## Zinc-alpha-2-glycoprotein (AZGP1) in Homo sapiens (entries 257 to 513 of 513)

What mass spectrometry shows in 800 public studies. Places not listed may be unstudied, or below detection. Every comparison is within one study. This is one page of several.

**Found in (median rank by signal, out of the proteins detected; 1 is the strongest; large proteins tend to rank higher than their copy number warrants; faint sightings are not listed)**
• granulosa cells: #2700 of 5700 (1 study)
• RPMI 8226 cells: #2500 of 4900 (1 study)
• glioblastoma tumor: #2000 of 3100 (1 study)
• colorectal cancer organoids: #2900 of 6200 (3 studies, 670 to 4300)
• KM12SM cells: #3100 of 6700 (1 study)
• SK-BR-3 cells: #2500 of 4500 (2 studies, 2000 to 3000)
• LS174T cells: #2900 of 6000 (1 study)
• white matter: #2600 of 4700 (2 studies, 1800 to 3500)
• VL-17A cells: #3000 of 6100 (1 study)
• spleen: #2200 of 3200 (1 study)
• HT-1080 cells: #2500 of 3900 (1 study)
• peripheral blood mononuclear cells: #3200 of 6300 (3 studies, 260 to 3300)
• occipital artery: #2600 of 4200 (1 study)
• cerebral cortex: #3000 of 5600 (3 studies, 2100 to 3700)
• hepatic stellate cells: #3300 of 6400 (1 study)
• skin tumor: #3400 of 6500 (1 study)
• T-REx-293 cells: #3000 of 5200 (1 study)
• tonsil: #3000 of 5000 (1 study)
• prefrontal cortex: #3000 of 5100 (2 studies, 1000 to 5000)
• astrocytes (Homo sapiens with Human immunodeficiency virus 1 with Severe acute respiratory syndrome coronavirus 2): #3200 of 5600 (1 study)
• Burkitt lymphoma tumor: #3000 of 4900 (1 study)
• temporal artery: #2800 of 4200 (1 study)
• intestinal epithelial cell monolayers: #3200 of 5500 (1 study)
• intestinal organoid monolayers (Homo sapiens with microbial community): #3400 of 6300 (1 study)
• KM12 cells: #2800 of 4300 (1 study)
• CD4+ CAR-T cells: #3100 of 5100 (1 study)
• HepG2 cells: #3600 of 6700 (9 studies, middle half 2300 to 4000)
• pelvis bone marrow: #3300 of 5500 (1 study)
• dermal fibroblasts: #3400 of 5800 (4 studies, 2700 to 3700)
• CA1 region of hippocampus: #3300 of 5300 (1 study)
• embryoid bodies: #4500 of 9500 (1 study)
• MCF10A cells: #3900 of 6900 (4 studies, 390 to 5500)
• Caco-2 cells (Homo sapiens with Severe acute respiratory syndrome coronavirus 2): #4000 of 7400 (1 study)
• astrocytes (Homo sapiens with Severe acute respiratory syndrome coronavirus 2): #3500 of 5600 (1 study)
• astrocytes: #3500 of 5600 (1 study)
• LS180 cells: #5000 of 11000 (1 study)
• jejunal enteroids: #3900 of 6700 (1 study)
• perirhinal cortex: #3400 of 4900 (1 study)
• Calu-3 cells (Homo sapiens with Severe acute respiratory syndrome coronavirus 2): #4200 of 7500 (2 studies, 3300 to 5100)
• Caco-2 cells: #4200 of 7400 (1 study)
• cultured cancer cells: #4500 of 8300 (1 study)
• Calu-3 cells: #4200 of 7400 (1 study)
• SW620 cells: #4400 of 7900 (1 study)
• midbrain organoids: #4000 of 6300 (1 study)
• Huh7 cells: #4400 of 7600 (1 study)
• liver sinusoidal endothelial cells: #4300 of 6800 (1 study)
• 293T cells: #4500 of 7600 (1 study)
• Huh7 cells (Homo sapiens with Severe acute respiratory syndrome coronavirus 2): #4600 of 7600 (1 study)
• 293T cells (Homo sapiens with Severe acute respiratory syndrome coronavirus 2): #4600 of 7600 (1 study)
• SW480 cells: #4700 of 7900 (1 study)
• GP2d cells: #4400 of 6700 (1 study)
• HCT116 cells: #4800 of 7400 (1 study)
• BT-549 cells: #4700 of 7000 (1 study)
• TEX cells: #4700 of 6800 (1 study)
• NALM-6 cells: #5400 of 8100 (1 study)
• HEK293T cells: #5500 of 8100 (1 study)
• embryonic stem cells: #5800 of 9000 (1 study)
• mobilized peripheral blood CD34+ cells: #5700 of 8300 (1 study)
• 1321N1 cells: #7200 of 11000 (1 study)

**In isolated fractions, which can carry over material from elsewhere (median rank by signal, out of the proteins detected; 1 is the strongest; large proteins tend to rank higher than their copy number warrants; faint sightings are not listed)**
• MDA-MB-468 cells, culture medium: #11 of 2400 (1 study)
• synovial fluid, depleted of abundant proteins: #11 of 350 (1 study)
• wastewater, soluble fraction (Homo sapiens with Sus scrofa with Gallus gallus with Bos taurus with Rattus norvegicus with Mus musculus): #16 of 620 (1 study)
• ascites, depleted of abundant proteins: #14 of 420 (1 study)
• urine, light chain extract: #11 of 160 (1 study)
• 3D airway model, culture medium: #6 of 48 (1 study)
• LS1034 cells, culture medium: #72 of 5700 (1 study)
• amniotic fluid, depleted of abundant proteins (Homo sapiens with Human cytomegalovirus): #32 of 960 (1 study)
• COLO 205 cells, culture medium: #50 of 2200 (1 study)
• blood plasma, depleted of abundant proteins (Homo sapiens with Salmonella enterica): #20 of 350 (1 study)
• colorectal cancer organoids, culture medium: #67 of 3700 (1 study)
• blood, depleted of abundant proteins: #30 of 710 (1 study)
• HepG2 cells, culture medium: #43 of 1100 (1 study)
• cerebrospinal fluid, depleted of abundant proteins: #41 of 730 (4 studies, 21 to 74)
• bronchoalveolar lavage fluid, depleted of abundant proteins: #54 of 1200 (2 studies, 49 to 59)
• vitreous humor, depleted of abundant proteins: #23 of 210 (1 study)
• blood plasma, depleted of abundant proteins: #37 of 520 (38 studies, middle half 28 to 50)
• adipocytes, culture medium: #68 of 1600 (1 study)
• blood serum, depleted of abundant proteins: #38 of 500 (16 studies, middle half 28 to 47)
• dental calculus, insoluble fraction (microbial community with Homo sapiens): #31 of 290 (1 study)
• blood serum, pH 3 aqueous phase fraction: #24 of 130 (1 study)
• pancreatic cancer cells, culture medium: #87 of 1300 (1 study)
• pancreatic cancer stem cells, culture medium: #94 of 1400 (1 study)
• stromal vascular fraction, extracellular vesicles: #53 of 390 (1 study)
• HepaRG cells, culture medium: #43 of 260 (1 study)
• skin, cellular extract: #110 of 1500 (1 study)
• breast milk, milk serum: #44 of 200 (1 study)
• cord blood plasma, depleted of abundant proteins: #40 of 140 (1 study)
• saliva, extracellular vesicles: #92 of 720 (2 studies, 25 to 160)
• leukocyte- and platelet-rich fibrin, culture medium: #100 of 900 (1 study)
• skin, amyloid fibril extract: #150 of 1900 (1 study)
• blood plasma, perchloric acid-soluble fraction: #91 of 660 (1 study)
• NALM-6 cells, SMA-resistant membranes: #92 of 580 (1 study)
• salivary pellicle, pellicle: #81 of 450 (1 study)
• platelets, secretome: #180 of 1900 (1 study)
• blood plasma, extracellular vesicles: #110 of 740 (9 studies, middle half 71 to 130)
• K562 cells, SMA-resistant membranes: #110 of 710 (1 study)
• HCC4011 cells, culture medium: #120 of 850 (1 study)
• glioblastoma cells, culture medium: #210 of 2300 (1 study)
• AsPC-1 cells, culture medium: #160 of 1300 (1 study)
• Jurkat cells, SMA-resistant membranes: #170 of 1500 (1 study)
• hemodialysis filter membrane eluate, eluate: #150 of 1000 (1 study)
• seminal plasma, extracellular vesicles: #240 of 2200 (1 study)
• MHCC97L cells, culture medium: #170 of 1100 (1 study)
• urine, extracellular vesicles: #200 of 1500 (9 studies, middle half 39 to 440)
• HT-29 cells, culture medium: #250 of 2200 (1 study)
• blood vessel organoids, secretome: #130 of 510 (1 study)
• cerebrospinal fluid, extracellular vesicles: #210 of 1300 (1 study)
• salivary pellicle, 3-min pellicle: #130 of 440 (1 study)
• BxPC-3 cells, extracellular vesicles: #170 of 650 (1 study)
• SW480 cells, culture medium: #410 of 3700 (2 studies, 360 to 450)
• spinal microtissues, culture medium: #200 of 830 (1 study)
• pancreatic ductal adenocarcinoma cells, secretome: #390 of 3100 (1 study)
• mesenchymal stromal cells, extracellular vesicles: #340 of 2200 (1 study)
• lung, extracellular vesicles: #310 of 1800 (1 study)
• dermis, salt-extractable matrix: #190 of 640 (1 study)
• DiFi cells, supermeres: #250 of 1100 (2 studies, 150 to 340)
• LNCaP cells, extracellular vesicles: #470 of 3800 (1 study)
• PC-3 cells, extracellular vesicles: #460 of 3600 (1 study)
• ascites, extracellular vesicles: #370 of 2400 (2 studies, 190 to 560)
• HCC4006 cells, culture medium: #230 of 850 (1 study)
• wound fluid, peptide fraction (<30 kDa filtrate): #240 of 840 (1 study)
• COLO 205 cells, extracellular vesicles: #390 of 2100 (1 study)
• colorectal cancer cell lines, culture medium: #560 of 4100 (1 study)
• U2OS cells, SDS-insoluble fraction: #280 of 1000 (1 study)
• H2228 cells, culture medium: #330 of 1300 (1 study)
• nasal epithelial cells, mucus: #580 of 4000 (1 study)
• primary NK cells, extracellular vesicles: #390 of 1700 (1 study)
• aorta, whole extract: #340 of 1200 (1 study)
• keratinocytes, culture medium: #340 of 1200 (1 study)
• stomach, ultrafiltrate below 10 kDa: #460 of 1700 (1 study)
• HUVEC, extracellular matrix deposit: #500 of 1700 (1 study)
• lung, soluble fraction: #630 of 2300 (1 study)
• MDA-MB-231 cells, culture medium: #700 of 2700 (1 study)
• breast adipose tissue, extracellular vesicles: #640 of 2300 (1 study)
• bronchial epithelial cells, mucus: #920 of 4000 (1 study)
• KG-1a cells, SMA-resistant membranes: #760 of 2700 (1 study)
• liver, microsomes: #920 of 3800 (1 study)
• pancreatic cancer cell lines, culture medium: #810 of 2900 (2 studies, 500 to 1100)
• iPSC-derived cardiac fibroblast matrix, decellularized extracellular matrix: #1500 of 5700 (1 study)

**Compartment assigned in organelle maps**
• plasma membrane: liver

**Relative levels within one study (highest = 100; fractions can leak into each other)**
• large intestine cancer cell lines 100, pleura cancer cell lines 94, stomach cancer cell lines 71, pancreas cancer cell lines 67, down to esophagus cancer cell lines 27
• HCC70 cells 100, HCC1569 cells 72, HCC1954 cells 25, HCC1937 cells 23, down to MCF7 cells 15
• HCC1143 cells 100, HCC1419 cells 81, T47D cells 29, HCC38 cells 28, down to SUM149PT cells 15
• HCC2157 cells 100, HCC1599 cells 73, MDA-MB-453 cells 38, MDA-MB-468 cells 37, down to SUM185PE cells 23
• hepatocytes 100, Kupffer cells 9, hepatic stellate cells 7, liver sinusoidal endothelial cells 5
• HT-29 cells 100, induced pluripotent stem cells 38, RKO cells 15
• embryonic stem cells 100, embryoid bodies 58, foreskin fibroblasts 42
• white adipose tissue 100, adipocytes 36, stromal vascular fraction 32
• NCI-H1437 cells culture medium 100, NCI-H1975 cells culture medium 5, NCI-H23 cells culture medium 3
• fractions of blood plasma: depleted of abundant proteins 100, whole 53, extracellular vesicles 47
• fractions of neural stem cells: nucleus 100, whole 64, cytosol 47
• fractions of MDA-MB-231 cells: large extracellular vesicles 100, blebbisomes 19, motile vesicles 19, small extracellular vesicles 9

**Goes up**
• 22Rv1 prostate cancer cells vs benign RWPE-1 cells, both in MEM — human 22Rv1 prostate cancer cells vs human RWPE-1 benign prostate epithelial cells — 5.2× (n=3)
• term vs second trimester gestation — extracellular vesicles isolated from human amniotic fluid — 2.7× (n=6)
• severe vs mild COVID-19 — extracellular vesicles isolated from human blood plasma — 3.2× (n=8)
• 30-day non-survivors vs survivors, baseline plasma in acute decompensation of cirrhosis — abundant-protein-depleted blood plasma from patients with acute decompensation of cirrhosis — 2× (n=50)
• 20 µM E2 vs untreated — human BT474 breast cancer cells — 13× (n=4)
• SARS-CoV-2 infection (24 h) vs mock — human Calu-3 cells — 1.6× (n=3)
• microsatellite stable colorectal cancer vs healthy colon — newly synthesized secreted proteins in culture medium of patient-derived colon organoids — 3.1× (n=3)
• Barrett's esophagus vs normal esophagus — esophageal biopsies from humans — 2× (n=5)
• cerebral amyloid angiopathy vs non-demented controls (Braak 0-3) — frontal cortex tissue homogenates from human donors — 1.6× (n=5)
• serum-free substitute vs fetal bovine serum at seeding, 1 week culture — 3D spheroids of primary human hepatocytes — 1.6× (n=4)
• 50 µM mitragynine (24 h) vs DMSO vehicle — human HT-29 colorectal adenocarcinoma cells — 1.6× (n=5)
• 8 uM Bortezomib (4 h) vs untreated, proliferative cells — human IMR90 lung fibroblasts — quantified only in Prolif. + Bortezomib (n=4)
• pro-fibrotic conditions (no bFGF, higher seeding density) vs control (bFGF) — decellularized extracellular matrix deposited by iPSC-derived cardiac fibroblasts — 4.5× (n=3)
• basal-out suspension culture vs Matrigel culture, both in differentiation medium for 6 days — human jejunal enteroids derived from adult stem cells — 8× (n=4)
• hepatocellular carcinoma vs intrahepatic cholangiocarcinoma on normal liver — fresh-frozen tumour tissue from patients with liver or bile duct cancers — 2.3× (n=6)
• LNCaP prostate cancer cells vs benign RWPE-1 cells, both in MEM — human LNCaP prostate cancer cells vs human RWPE-1 benign prostate epithelial cells — 2.4× (n=3)
• 10 nM R1881 vs ethanol vehicle — human LNCaP cells grown in charcoal-stripped serum medium — 8.1× (n=3)
• classical Hodgkin lymphoma cells vs small lymphocytic lymphoma cells — laser-microdissected cells from FFPE lymph node tissue of a patient with composite lymphoma — 4.4× (n=4, technical repeats)
• 0.22 um filtration vs non-processed — stimulated whole saliva pooled from healthy adult volunteers — 3.2× (n=3)
• 0.45 um filtration vs non-processed — stimulated whole saliva pooled from healthy adult volunteers — 4.2× (n=3)
• pasteurization (65 C, 30 min) vs non-processed — stimulated whole saliva pooled from healthy adult volunteers — 3.9× (n=3)
• 6 months after non-surgical periodontal treatment vs before treatment — saliva of adults with stage III grade C periodontitis — 1.6× (n=10)
• abrocitinib 4 weeks vs before treatment, lesional skin — skin tape strips from adults with moderate-to-severe atopic dermatitis, abrocitinib arm — 2.8× (n=11)
• primary ciliary dyskinesia vs cystic fibrosis before therapy — sputum of adults and adolescents — 2.1× (n=29)
• FGF1 for 72 h vs untreated, FGFR2 knockout — human T47D breast cancer cells — 2.3× (n=3)
• CKD stage 3 vs healthy controls — urine of adult people — 8.5× (n=6)
• CKD stage 5 vs healthy controls — urine of adult people — 4.6× (n=6)
• recipients 4 weeks after transplantation vs donors before transplantation — urine of people in living kidney transplantation — 7.9× (n=23)
• recipients 1 year after transplantation vs donors before transplantation — urine of people in living kidney transplantation — 7.7× (n=4)
• 1 nM R1881 for 14 h vs DMSO — human VCaP prostate cancer cells after 2 days in hormone-deprived medium — 3.1× (n=3)
• 1 nM R1881 for 28 h vs DMSO — human VCaP prostate cancer cells after 2 days in hormone-deprived medium — 8.4× (n=3)
• reconditioning with whole blood vs decellularized — tissue-engineered human veins — 5.1× (n=15)

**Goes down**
• PeS-9 (4 µM, 48 h) vs DMSO vehicle — human 22Rv1 prostate cancer cells — 1.9× (n=3)
• adrenocortical tumour vs normal adrenal tissue — adrenal gland tissue from children — 1.6× (n=32)
• triple-negative breast tumor vs matched adjacent non-tumor tissue — surgically resected breast tissue from patients with triple-negative breast cancer — 5.2× (n=9)
• hESC-macrophage engraftment vs no macrophages, day 3 — engineered cardiac microtissues from human embryonic stem cell-derived cardiomyocytes and fibroblasts — 1.6× (n=7)
• colorectal cancer tumor vs adjacent normal tissue — colon tissue from colorectal cancer patients — 1.7× (n=45)
• colorectal adenocarcinoma vs matched benign colonic mucosa — colorectal adenocarcinoma tissue of colorectal cancer patients vs colonic mucosa of colorectal cancer patients — 1.8× (n=15)
• wild-type anastellin (30 µM, 24 h) vs untreated — conditioned basal media from primary human coronary artery smooth muscle cells — 2.4× (n=3)
• 14 days of differentiation (PBS) vs undifferentiated — human neural stem cells differentiated in culture for 14 days vs human neural stem cells in culture — quantified only in undifferentiated (n=3)
• embryoid bodies vs iPSCs — embryoid bodies differentiated from human hi12 iPSCs vs human hi12 induced pluripotent stem cells — 1.9× (n=3)
• embryoid body differentiation vs undifferentiated stem cells — embryoid bodies differentiated from human HS980 embryonic stem cells vs human HS980 embryonic stem cells — 1.8× (n=3)
• 5 µM tebufenpyrad (24 h) vs DMSO solvent control — culture medium of differentiated human HepaRG cells — 2.4× (n=3)
• 10 µM tebufenpyrad (24 h) vs DMSO solvent control — culture medium of differentiated human HepaRG cells — 7.6× (n=3)
• 10 µM tebufenpyrad vs DMSO solvent control, 4 h — culture medium of differentiated human HepaRG cells — 2.4× (n=3)
• 10 µM tebufenpyrad vs DMSO solvent control, 8 h — culture medium of differentiated human HepaRG cells — 1.8× (n=3)
• 10 µM tebufenpyrad vs DMSO solvent control, 24 h — culture medium of differentiated human HepaRG cells — 3.3× (n=3)
• diclofenac vs DMSO vehicle — human HepG2 hepatoma cells — 2.3× (n=3)
• Inflachromene (5 days) vs untreated — proliferative early-passage human IMR90 lung fibroblasts — 2.6× (n=3)
• Ngn2-induced neurons (18 days) vs hiPSCs — human hiPSC-derived Ngn2-induced neurons vs human hiPSCs — 35× (n=2)
• lesional psoriasis skin vs healthy control skin — laser-microdissected inner epidermis (excluding stratum corneum) of human skin biopsies — 2.2× (n=8)
• apical-out suspension culture vs Matrigel culture, both in differentiation medium for 6 days — human jejunal enteroids derived from adult stem cells — 3.1× (n=4)
• chromophobe renal cell carcinoma tumour vs adjacent healthy kidney tissue — adjacent non-tumour kidney tissue from patients with chromophobe renal cell carcinoma — 2.6× (n=10)
• hepatocellular carcinoma tumor vs adjacent non-tumor tissue — liver tissue from patients with hepatocellular carcinoma — 1.7× (n=124)
• lung tumor vs normal tumor-adjacent tissue — lung tissue of non-small cell lung cancer patients — 1.7× (n=25)
• cisplatin-resistant vs cisplatin-sensitive — human MDA-MB-231 triple-negative breast cancer cells — 1.6× (n=3)
• CD44 siRNA knockdown vs control — human MDA-MB-468 breast cancer cells — 1.4× (n=3)
• crenolanib plus HPI-1 combination vs DMSO control — human MOLM-14 acute myeloid leukemia cells — 1.4× (n=3)
• pancreatoblastoma vs normal — formalin-fixed paraffin-embedded pancreas tissue from people — 1.9× (n=9)
• rosiglitazone vs DMSO (8 days) — in vitro differentiated human SGBS adipocytes — 1.9× (n=3)
• lapatinib plus human serum vs lapatinib alone — human SK-BR-3 breast cancer cells — 1.5× (n=2)
• 10-fold excess cysteine vs complete medium (24 h) — human SKBR3 cells — 1.5× (n=3)
• psoriatic lesional skin vs healthy skin — skin biopsies of human volunteers and psoriasis patients — 2.3× (n=5)
• 2 days after wounding vs 1 day after wounding — full-thickness skin biopsies from leg wounds of healthy older adults — 1.3× (n=14)
• 7 days after wounding vs 1 day after wounding — full-thickness skin biopsies from leg wounds of healthy older adults — 1.3× (n=14)
• TNF plus cycloheximide (24 h) vs before treatment — culture supernatant of human THP-1 cells — 3.3× (n=4)
• two years after bariatric surgery vs before surgery — urine of adults with obesity — 2.5× (n=16)
• Crohn's disease vs ulcerative colitis — urine of human adults — 1.8× (n=50)

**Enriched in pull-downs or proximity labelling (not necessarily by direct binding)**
• CD9-TurboID vs cytosolic TurboID, 60 min biotin — streptavidin pull-downs of biotinylated proteins from CD9-knockout human A549 lung epithelial cells — 3× (n=3)
• x-alk-IAA probe with UV vs DMSO vehicle — neutravidin pull-downs of clicked probe-labeled proteins from human epithelial cancer cells — quantified only in x-alk-IAA UV (n=4)
• x-alk-IAA probe with UV vs without UV — neutravidin pull-downs of clicked probe-labeled proteins from human epithelial cancer cells — quantified only in x-alk-IAA UV (n=4)
• YAP1 antibody IP in parental cells vs YAP1 antibody IP in YAP1 knockout cells — endogenous immunopurifications from human HEK293A cells — quantified only in YAP1 IP (n=3)
• PRICKLE2 miniTurboID vs miniTurboID alone — streptavidin pull-downs of biotinylated proteins from human HEK293 T-REx cells expressing miniTurboID-V5 — 3.3× (n=5)
• APH1A-miniTurbo pull-down vs GFP-miniTurbo, both DMSO — streptavidin pull-downs of miniTurbo proximity labelling in human KBM7 cells — 2.3× (n=3)
• MFN2 pull-down vs IgG control pull-down, in wild-type cells — anti-MFN2 immunoprecipitations from human MShef11 embryonic stem cells vs anti-IgG control immunoprecipitations from human MShef11 embryonic stem cells — 3.7× (n=3)

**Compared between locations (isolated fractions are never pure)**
• late vs early endosomes, infected without amphotericin B — Homo sapiens A549 cells — 2.2× higher (n=3)
• adipocyte-fraction EVs vs stromal vascular fraction EVs — Homo sapiens extracellular vesicles — 6.7× lower (n=11)
• anion exchange late peak vs protein extract — guanidine-HCl extracts of thoracic aortic aneurysm tissue from patients — 35× lower (n=4)
• anion exchange early peak vs protein extract — guanidine-HCl extracts of thoracic aortic aneurysm tissue from patients — 35× lower (n=3)
• heparin cation exchange peak vs protein extract — guanidine-HCl extracts of thoracic aortic aneurysm tissue from patients — 96× lower (n=4)
• EV-rich SEC fraction vs bulk protein SEC fraction — Homo sapiens ascites — 8.6× lower (n=12)
• extracellular vesicles vs neat plasma — Homo sapiens blood plasma — 2.2× lower (n=2, technical repeats)
• immune-enriched vs tumor-enriched cellular neighborhood — archival FFPE triple-negative breast cancer tissue, laser-microdissected cellular neighborhoods — 2.7× higher (n=4)
• P3 subpopulation vs unfractionated bulk sEVs — Homo sapiens cardiac progenitor cells extracellular vesicles — 15× higher (n=4)
• isolated cerebral vessels vs bulk cortical tissue — cortical brain tissue of healthy adult humans — 2.2× higher (n=4)
• extracellular vesicles vs input CSF — Homo sapiens cerebrospinal fluid — 5.9× lower (n=2, technical repeats)
• supermeres vs extracellular vesicle pellet, 2D culture — conditioned medium of human DiFi colorectal cancer cells — quantified only in Supermere 2D (n=3)
• epithelium overlying fibroblastic foci vs IPF alveoli — laser-capture microdissected formalin-fixed lung tissue from humans — 1.9× lower (n=11)
• fibroblastic foci vs IPF alveoli — laser-capture microdissected formalin-fixed lung tissue from humans — 3.8× lower (n=12)
• foreskin fibroblasts vs HS980 embryonic stem cells — Homo sapiens — 2.4× lower (n=3)
• hepatic stellate cells vs hepatocytes — Homo sapiens — 12× lower (n=3)
• HT-29 cells vs iPSCs — Homo sapiens — 2.7× higher (n=3)
• neurites vs somata, wild-type ZNF804A — Homo sapiens iPSC-derived cortical neurons — 3.6× lower (n=5)
• liver sinusoidal endothelial cells vs hepatocytes — Homo sapiens — 18× lower (n=3)
• nucleus vs cytosol — human neural stem cells — 2.1× higher (n=4)
• ductal organoids vs exocrine tissue — Homo sapiens — 5.9× lower (n=2)
• islets vs exocrine tissue, non-pregnant — Homo sapiens — 4.6× lower (n=6)
• stroma vs tumor epithelium — Homo sapiens — 3.3× higher (n=15)
• PC3 vs 22RV1 cells, both vehicle controls in full medium — Homo sapiens — 8.4× lower (n=2)
• large EVs vs small EVs, both from non-demented controls — Homo sapiens prefrontal cortex — quantified only in control small EVs (n=3, technical repeats)
• red blood cells vs dermal interstitial fluid — Homo sapiens — 1600× lower (n=5)
• skull vs pelvis — Homo sapiens — 2× higher (n=15)
• subacromial bursa vs supraspinatus tendon — Homo sapiens — 3.1× lower (n=7)
• type 2 vs type 1 fibres, before training — Homo sapiens — 2.3× lower (n=4)
• whole adipose tissue vs stromal vascular fraction — Homo sapiens — 2.7× higher (n=7)